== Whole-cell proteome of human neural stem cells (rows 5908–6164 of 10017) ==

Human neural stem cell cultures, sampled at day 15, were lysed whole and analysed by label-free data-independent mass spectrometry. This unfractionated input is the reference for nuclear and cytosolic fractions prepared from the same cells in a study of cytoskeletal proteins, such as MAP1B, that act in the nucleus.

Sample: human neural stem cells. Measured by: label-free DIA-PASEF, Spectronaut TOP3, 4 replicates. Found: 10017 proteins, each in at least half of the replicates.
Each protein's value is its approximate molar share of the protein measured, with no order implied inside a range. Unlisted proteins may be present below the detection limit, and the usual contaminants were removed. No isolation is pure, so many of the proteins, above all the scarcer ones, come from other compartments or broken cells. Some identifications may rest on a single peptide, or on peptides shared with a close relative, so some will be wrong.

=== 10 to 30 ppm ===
gene	description	known_location
ABCB10	ATP-binding cassette sub-family B member 10, mitochondrial	mitochondrion
ABCB5	ATP-binding cassette sub-family B member 5	cell membrane
ABT1	Activator of basal transcription 1	nucleus and nucleolus
ADGRA3	Adhesion G protein-coupled receptor A3	membrane
ALG12	Dol-P-Man:Man(7)GlcNAc(2)-PP-Dol alpha-1,6-mannosyltransferase	endoplasmic reticulum
ANGPTL2	Angiopoietin-related protein 2	secreted
ANKZF1	tRNA endonuclease ANKZF1	cytoplasm
AP5M1	AP-5 complex subunit mu-1	cytoplasm and cytosol
APIP	Methylthioribulose-1-phosphate dehydratase	cytoplasm
ARAP1	Arf-GAP with Rho-GAP domain, ANK repeat and PH domain-containing protein 1	cytoplasm and Golgi
ARHGAP19	Rho GTPase-activating protein 19	nucleus
ARID4A	AT-rich interactive domain-containing protein 4A	nucleus
ARL10	ADP-ribosylation factor-like protein 10	
ARNT2	Aryl hydrocarbon receptor nuclear translocator 2	nucleus
AVL9	Late secretory pathway protein AVL9 homolog	recycling endosome and membrane
BANP	Protein BANP	nucleus and cytoplasm
BBS2	BBSome complex member BBS2	cell projection and cilium membrane
BEGAIN	Brain-enriched guanylate kinase-associated protein	cytoplasm and membrane
BMI1	Polycomb complex protein BMI-1	nucleus and cytoplasm
BNIP2	BCL2/adenovirus E1B 19 kDa protein-interacting protein 2	cytoplasm and perinuclear region
BOLA2	BolA-like protein 2	cytoplasm and nucleus
C2CD2	C2 domain-containing protein 2	membrane
C6orf120	UPF0669 protein C6orf120	secreted
C6orf47	Uncharacterized protein C6orf47	
C6orf89	Bombesin receptor-activated protein C6orf89	Golgi and midbody
CA4	Carbonic anhydrase 4	cell membrane
CACHD1	VWFA and cache domain-containing protein 1	membrane
CAMK1	Calcium/calmodulin-dependent protein kinase type 1	cytoplasm and nucleus
CAMKV	CaM kinase-like vesicle-associated protein	cell membrane and cytoplasmic vesicle membrane
CARNMT1	Carnosine N-methyltransferase	cytoplasm and cytosol
CASP2	Caspase-2	
CASTOR2	Cytosolic arginine sensor for mTORC1 subunit 2	cytoplasm and cytosol
CC2D1B	Coiled-coil and C2 domain-containing protein 1B	nucleus
CCDC51	Mitochondrial potassium channel	mitochondrion
CCNT1	Cyclin-T1	nucleus
CDC45	Cell division control protein 45 homolog	nucleus and chromosome
CDCA5	Sororin	nucleus and chromosome
CECR2	Chromatin remodeling regulator CECR2	nucleus
CENPT	Centromere protein T	nucleus and chromosome
CEP350	Centrosome-associated protein 350	cytoplasm and cytoskeleton
CHKB	Choline/ethanolamine kinase	
CHPF2	Chondroitin sulfate glucuronyltransferase	Golgi
CHURC1	Protein Churchill	
CIB1	Calcium and integrin-binding protein 1	membrane and cell membrane
CIC	Protein capicua homolog	nucleus
CLN6	Ceroid-lipofuscinosis neuronal protein 6	endoplasmic reticulum
CLUAP1	Clusterin-associated protein 1	cell projection and cilium
CNRIP1	CB1 cannabinoid receptor-interacting protein 1	
COG1	Conserved oligomeric Golgi complex subunit 1	Golgi
COG6	Conserved oligomeric Golgi complex subunit 6	Golgi
COL26A1	Collagen alpha-1(XXVI) chain	secreted and extracellular space
COL4A6	Collagen alpha-6(IV) chain	secreted and extracellular space
COQ5	2-methoxy-6-polyprenyl-1,4-benzoquinol methylase, mitochondrial	mitochondrion
COQ8B	Atypical kinase COQ8B, mitochondrial	mitochondrion and cytoplasm
COX18	Cytochrome c oxidase assembly protein COX18, mitochondrial	mitochondrion
CRCP	DNA-directed RNA polymerase III subunit RPC9	nucleus and cell membrane
CREG1	Protein CREG1	secreted
CTNND2	Catenin delta-2	nucleus and cell junction
CYBA	Cytochrome b-245 light chain	cell membrane
DCAF11	DDB1- and CUL4-associated factor 11	
DCLK2	Serine/threonine-protein kinase DCLK2	cytoplasm and cytoskeleton
DCUN1D4	DCN1-like protein 4	nucleus
DHX33	ATP-dependent RNA helicase DHX33	nucleus and nucleolus
DLG5	Disks large homolog 5	cell junction and cell membrane
DMPK	Myotonin-protein kinase	endoplasmic reticulum and nucleus
DNAL4	Dynein axonemal light chain 4	cytoplasm and cytoskeleton
DNTTIP2	Deoxynucleotidyltransferase terminal-interacting protein 2	nucleus and nucleolus
DOCK10	Dedicator of cytokinesis protein 10	nucleus and cytoplasm
DOCK6	Dedicator of cytokinesis protein 6	cytoplasm and perinuclear region
DOT1L	Histone-lysine N-methyltransferase, H3 lysine-79 specific	nucleus
DRAM2	DNA damage-regulated autophagy modulator protein 2	lysosome and photoreceptor inner segment
DSC2	Desmocollin-2	cell membrane and cell junction
DTNBP1	Dysbindin	cytoplasm and cytoplasmic vesicle membrane
DTX3	Probable E3 ubiquitin-protein ligase DTX3	cytoplasm
EEF1AKMT2	EEF1A lysine methyltransferase 2	cytoplasm and nucleus
EIF1B	Eukaryotic translation initiation factor 1b	
ELOVL4	Very long chain fatty acid elongase 4	endoplasmic reticulum
ENGASE	Cytosolic endo-beta-N-acetylglucosaminidase	cytoplasm and cytosol
EPPK1	Epiplakin	cytoplasm and cytoskeleton
FAAP100	Fanconi anemia core complex-associated protein 100	nucleus
FAM241B	Protein FAM241B	membrane
FAM53C	Protein FAM53C	
FANCB	Fanconi anemia group B protein	nucleus
FBXL7	F-box/LRR-repeat protein 7	cytoplasm and cytoskeleton
FBXW11	F-box/WD repeat-containing protein 11	cytoplasm and nucleus
FGD1	FYVE, RhoGEF and PH domain-containing protein 1	cytoplasm and cell projection
FLYWCH1	FLYWCH-type zinc finger-containing protein 1	nucleus and chromosome
GATB	Glutamyl-tRNA(Gln) amidotransferase subunit B, mitochondrial	mitochondrion
GFPT2	Glutamine--fructose-6-phosphate aminotransferase [isomerizing] 2	
GPBP1	Vasculin	nucleus and cytoplasm
GSTT1	Glutathione S-transferase theta-1	cytoplasm
GTF2H4	General transcription factor IIH subunit 4	nucleus
H2BC26	Histone H2B type 3-B	nucleus and chromosome
HACD1	Very-long-chain (3R)-3-hydroxyacyl-CoA dehydratase 1	endoplasmic reticulum
HIRA	Protein HIRA	nucleus and pml body
HOMEZ	Homeobox and leucine zipper protein Homez	nucleus
HS6ST1	Heparan-sulfate 6-O-sulfotransferase 1	membrane
ID4	DNA-binding protein inhibitor ID-4	nucleus
IFT56	Intraflagellar transport protein 56	cell projection and cilium
IFT80	Intraflagellar transport protein 80 homolog	cytoplasm and cytoskeleton
IMP4	U3 small nucleolar ribonucleoprotein protein IMP4	nucleus and nucleolus
ISG15	Ubiquitin-like protein ISG15	cytoplasm and secreted
JMJD6	Bifunctional arginine demethylase and lysyl-hydroxylase JMJD6	nucleus and nucleoplasm
KANSL2	KAT8 regulatory NSL complex subunit 2	nucleus and mitochondrion
KAT14	Cysteine-rich protein 2-binding protein	nucleus and cytoplasm
KIF13B	Kinesin-like protein KIF13B	cytoplasm and cytoskeleton
KIFAP3	Kinesin-associated protein 3	
KIT	Mast/stem cell growth factor receptor Kit	cell membrane and cytoplasm
KLHL3	Kelch-like protein 3	cytoplasm and cytosol
KYAT1	Kynurenine--oxoglutarate transaminase 1	cytoplasm and cytosol
L3MBTL3	Lethal(3)malignant brain tumor-like protein 3	nucleus
LCMT2	tRNA wybutosine-synthesizing protein 4	
LEO1	RNA polymerase-associated protein LEO1	nucleus
LHX5	LIM/homeobox protein Lhx5	nucleus
LIMS1	LIM and senescent cell antigen-like-containing domain protein 1	cell junction and focal adhesion
LINC02872	Uncharacterized protein encoded by LINC02872	
LMTK2	Serine/threonine-protein kinase LMTK2	membrane
LTBP4	Latent-transforming growth factor beta-binding protein 4	secreted and extracellular space
MANBAL	Protein MANBAL	membrane
MAP2K3	Dual specificity mitogen-activated protein kinase kinase 3	
MAPK9	Mitogen-activated protein kinase 9	cytoplasm and nucleus
MBLAC2	Acyl-coenzyme A thioesterase MBLAC2	endoplasmic reticulum and cell membrane
ME3	NADP-dependent malic enzyme, mitochondrial	mitochondrion
MED13	Mediator of RNA polymerase II transcription subunit 13	nucleus
MED19	Mediator of RNA polymerase II transcription subunit 19	nucleus
MEGF8	Multiple epidermal growth factor-like domains protein 8	membrane
MFSD3	Major facilitator superfamily domain-containing protein 3	membrane
MINK1	Misshapen-like kinase 1	cytoplasm and postsynaptic density
MIPOL1	Mirror-image polydactyly gene 1 protein	
MOCS2	Molybdopterin synthase catalytic subunit	cytoplasm and cytosol
MPP1	55 kDa erythrocyte membrane protein	cell membrane and cell projection
MPP7	MAGUK p55 subfamily member 7	membrane and lateral cell membrane
MTG1	Mitochondrial ribosome-associated GTPase 1	mitochondrion
MUL1	Mitochondrial ubiquitin ligase activator of NFKB 1	mitochondrion and peroxisome
MUTYH	Adenine DNA glycosylase	nucleus and mitochondrion
NAP1L5	Nucleosome assembly protein 1-like 5	nucleus
NBEA	Neurobeachin	cytoplasm and membrane
NCKIPSD	NCK-interacting protein with SH3 domain	nucleus
NECAB2	N-terminal EF-hand calcium-binding protein 2	cytoplasm and cell projection
NECTIN3	Nectin-3	cell membrane and postsynaptic cell membrane
NEK2	Serine/threonine-protein kinase Nek2	nucleus and nucleolus
NEK7	Serine/threonine-protein kinase Nek7	nucleus and cytoplasm
NETO2	Neuropilin and tolloid-like protein 2	membrane
NF2	Merlin	cell projection and filopodium membrane
NOMO2	BOS complex subunit NOMO2	endoplasmic reticulum
NSL1	Kinetochore-associated protein NSL1 homolog	nucleus and chromosome
NUDT14	Uridine diphosphate glucose pyrophosphatase NUDT14	cytoplasm
OSBPL3	Oxysterol-binding protein-related protein 3	endoplasmic reticulum and cytoplasm
OSTM1	Osteopetrosis-associated transmembrane protein 1	lysosome
PALD1	Paladin	cytoplasm and cytosol
PDE3B	cGMP-inhibited 3',5'-cyclic phosphodiesterase 3B	membrane
PDK2	[Pyruvate dehydrogenase (acetyl-transferring)] kinase isozyme 2, mitochondrial	mitochondrion
PDSS2	All trans-polyprenyl-diphosphate synthase PDSS2	mitochondrion
PECR	Peroxisomal trans-2-enoyl-CoA reductase	peroxisome
PEX13	Peroxisomal membrane protein PEX13	peroxisome
PFKFB2	6-phosphofructo-2-kinase/fructose-2,6-bisphosphatase 2	
PIGG	GPI ethanolamine phosphate transferase 2, catalytic subunit	endoplasmic reticulum
PIGW	Glucosaminyl-phosphatidylinositol-acyltransferase PIGW	endoplasmic reticulum
PINX1	PIN2/TERF1-interacting telomerase inhibitor 1	nucleus and nucleolus
PJA1	E3 ubiquitin-protein ligase Praja-1	
PKN3	Serine/threonine-protein kinase N3	nucleus and cytoplasm
PLEKHA1	Pleckstrin homology domain-containing family A member 1	cytoplasm and cell membrane
POLG2	DNA polymerase subunit gamma-2	mitochondrion
POLQ	DNA polymerase theta	nucleus and chromosome
POLR2M	DNA-directed RNA polymerase II subunit GRINL1A	nucleus
POM121	Nuclear envelope pore membrane protein POM 121	nucleus and nuclear pore complex
POU3F2	POU domain, class 3, transcription factor 2	nucleus
PPP2R2D	Serine/threonine-protein phosphatase 2A 55 kDa regulatory subunit B delta isoform	cytoplasm
PRKCD	Protein kinase C delta type	cytoplasm and perinuclear region
PRPF18	Pre-mRNA-splicing factor 18	nucleus
PSD3	PH and SEC7 domain-containing protein 3	cell membrane and cell projection
PTAR1	Protein prenyltransferase alpha subunit repeat-containing protein 1	
PTEN	Phosphatidylinositol 3,4,5-trisphosphate 3-phosphatase and dual-specificity protein phosphatase PTEN	cytoplasm and nucleus
PTTG1	Securin	cytoplasm and nucleus
QRICH1	Transcriptional regulator QRICH1	nucleus and cytoplasm
RAB36	Ras-related protein Rab-36	Golgi
RAP2C	Ras-related protein Rap-2c	cytoplasm and recycling endosome membrane
RFXAP	Regulatory factor X-associated protein	nucleus
RIPOR1	Rho family-interacting cell polarization regulator 1	cytoplasm and Golgi
RNASEH1	Ribonuclease H1	cytoplasm
RNF13	E3 ubiquitin-protein ligase RNF13	endoplasmic reticulum and late endosome membrane
RRAGA	Ras-related GTP-binding protein A	cytoplasm and nucleus
RSL24D1	Probable ribosome biogenesis protein RLP24	nucleus and nucleolus
RWDD1	RWD domain-containing protein 1	
S100A9	Protein S100-A9	secreted and cytoplasm
SAC3D1	SAC3 domain-containing protein 1	cytoplasm and cytoskeleton
SAFB2	Scaffold attachment factor B2	cytoplasm and nucleus
SCARB1	Scavenger receptor class B member 1	cell membrane and membrane
SDHAF3	Succinate dehydrogenase assembly factor 3, mitochondrial	mitochondrion
SERINC1	Serine incorporator 1	endoplasmic reticulum
SERPING1	Plasma protease C1 inhibitor	secreted
SH3RF1	E3 ubiquitin-protein ligase SH3RF1	cytoplasm and perinuclear region
SHARPIN	Sharpin	cytoplasm and cytosol
SIL1	Nucleotide exchange factor SIL1	endoplasmic reticulum
SIPA1L1	Signal-induced proliferation-associated 1-like protein 1	cytoplasm and cytoskeleton
SLBP	Histone RNA hairpin-binding protein	cytoplasm and nucleus
SLC16A2	Monocarboxylate transporter 8	cell membrane and apical cell membrane
SLC39A14	Metal cation symporter ZIP14	cell membrane and apical cell membrane
SLC4A8	Electroneutral sodium bicarbonate exchanger 1	apical cell membrane and basolateral cell membrane
SMG7	Nonsense-mediated mRNA decay factor SMG7	cytoplasm and nucleus
SOX13	Transcription factor SOX-13	nucleus and cytoplasm
SPG11	Spatacsin	cytoplasm and cytosol
SPICE1	Spindle and centriole-associated protein 1	cytoplasm and cytoskeleton
SPPL2B	Signal peptide peptidase-like 2B	cell membrane and Golgi
SREK1IP1	Protein SREK1IP1	
SRSF12	Serine/arginine-rich splicing factor 12	nucleus
STBD1	Starch-binding domain-containing protein 1	preautophagosomal structure membrane and endoplasmic reticulum
STIM2	Stromal interaction molecule 2	endoplasmic reticulum
STK38	Serine/threonine-protein kinase 38	nucleus and cytoplasm
SULF1	Extracellular sulfatase Sulf-1	endoplasmic reticulum and Golgi
SUPT20H	Transcription factor SPT20 homolog	nucleus
TAF6	Transcription initiation factor TFIID subunit 6	nucleus
TBC1D10B	TBC1 domain family member 10B	cytoplasm and cell membrane
TBC1D23	TBC1 domain family member 23	Golgi and cytoplasmic vesicle
TCEAL4	Transcription elongation factor A protein-like 4	nucleus
TCEANC2	Transcription elongation factor A N-terminal and central domain-containing protein 2	nucleus
TEAD1	Transcriptional enhancer factor TEF-1	nucleus
TIMM29	Mitochondrial import inner membrane translocase subunit Tim29	mitochondrion
TLCD1	TLC domain-containing protein 1	cell membrane
TLK1	Serine/threonine-protein kinase tousled-like 1	nucleus
TM2D1	TM2 domain-containing protein 1	membrane
TMED8	Protein TMED8	
TMEM131	Transmembrane protein 131	membrane
TMEM259	Membralin	endoplasmic reticulum
TMEM263	Transmembrane protein 263	membrane
TMEM47	Transmembrane protein 47	membrane and cell junction
TMEM50B	Transmembrane protein 50B	endoplasmic reticulum and Golgi
TMEM69	Transmembrane protein 69	membrane
TOM1L2	TOM1-like protein 2	
TOP3B	DNA topoisomerase 3-beta-1	
TOR3A	Torsin-3A	cytoplasm and endoplasmic reticulum
TRMT2A	tRNA (uracil-5-)-methyltransferase homolog A	cytoplasm and cytosol
TRMT61A	tRNA (adenine(58)-N(1))-methyltransferase catalytic subunit TRMT61A	nucleus
TTC39C	Tetratricopeptide repeat protein 39C	
TUBA4A	Tubulin alpha-4A chain	cytoplasm and cytoskeleton
UAP1L1	UDP-N-acetylhexosamine pyrophosphorylase-like protein 1	
UCKL1	Uridine-cytidine kinase-like 1	cytoplasm and nucleus
UHRF2	E3 ubiquitin-protein ligase UHRF2	nucleus and chromosome
UQCRH	Cytochrome b-c1 complex subunit 6, mitochondrial	mitochondrion
URGCP	Up-regulator of cell proliferation	cytoplasm and nucleus
VMA12	Vacuolar ATPase assembly protein VMA12	cytoplasmic vesicle and copi-coated vesicle membrane
VSNL1	Visinin-like protein 1	
WNT5B	Protein Wnt-5b	secreted and extracellular space
ZBTB33	Transcriptional regulator Kaiso	nucleus and cytoplasm
ZFYVE9	Zinc finger FYVE domain-containing protein 9	cytoplasm and early endosome membrane
ZNF428	Zinc finger protein 428	
ZNF483	Zinc finger protein 483	nucleus
ZNF664	Zinc finger protein 664	nucleus
ZNF668	Zinc finger protein 668	nucleus
ZNF688	Zinc finger protein 688	nucleus
ZNF738	Zinc finger protein 738	nucleus
ZNF740	Zinc finger protein 740	nucleus
ZNFX1	NFX1-type zinc finger-containing protein 1	mitochondrion and cytoplasm
ZNHIT2	Zinc finger HIT domain-containing protein 2	
ZNHIT3	Zinc finger HIT domain-containing protein 3	cytoplasm and nucleus
ZSCAN18	Zinc finger and SCAN domain-containing protein 18	nucleus
ZZZ3	ZZ-type zinc finger-containing protein 3	nucleus